DECR1 2,4-dienoyl-CoA reductase 1 in Equus caballus

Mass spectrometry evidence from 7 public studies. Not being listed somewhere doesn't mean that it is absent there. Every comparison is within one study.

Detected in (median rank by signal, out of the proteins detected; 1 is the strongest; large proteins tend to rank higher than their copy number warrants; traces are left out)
  left ventricle | #130 of 3600 (2 studies, 120 to 140)
  right ventricle | #150 of 4600 (1 study)
  right atrium | #200 of 3900 (2 studies, 190 to 210)
  left atrium | #230 of 3100 (3 studies, 140 to 270)
  endometrium | #500 of 2000 (1 study)
  superficial digital flexor tendon | #1200 of 4600 (1 study)
  articular cartilage | #980 of 3000 (1 study)
  deep digital flexor tendon | #1100 of 3900 (1 study)
  common digital extensor tendon | #1100 of 3800 (1 study)
  myofibroblasts | #1900 of 3200 (1 study)